Plant intracellular Ras-group-related LRR protein 4 (IRL4), Oryza sativa [Q6Z8P4]

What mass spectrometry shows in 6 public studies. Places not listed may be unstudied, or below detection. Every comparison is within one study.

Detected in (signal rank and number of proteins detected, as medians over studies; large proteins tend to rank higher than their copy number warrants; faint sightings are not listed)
* leaf (Oryza sativa with Magnaporthe oryzae) [rank 1100 of 2300 (1 study)]
* shoot (Oryza sativa with Rhizoctonia solani) [rank 1800 of 4300 (1 study)]
* shoot [rank 1900 of 4300 (1 study)]
* leaf [rank 2600 of 6200 (5 studies, 880 to 4300)]
* seed [rank 2900 of 6000 (1 study)]

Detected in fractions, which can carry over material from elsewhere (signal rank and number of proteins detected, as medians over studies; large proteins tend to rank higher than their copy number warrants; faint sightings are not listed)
* shoot, extracellular vesicles (Oryza sativa with Rhizoctonia solani) [rank 430 of 3300 (1 study)]
* shoot, extracellular vesicles [rank 540 of 3900 (1 study)]